# Glycine max LOC100791933 Aminotransferase class I/classII domain-containing protein

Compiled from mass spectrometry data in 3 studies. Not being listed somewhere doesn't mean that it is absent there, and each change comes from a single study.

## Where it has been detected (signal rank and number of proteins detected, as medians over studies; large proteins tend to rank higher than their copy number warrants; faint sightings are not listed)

leaf [rank 3000 of 7200 (1 study)]
alternative protein food [rank 2400 of 4300 (1 study)]
seed [rank 2400 of 3500 (1 study)]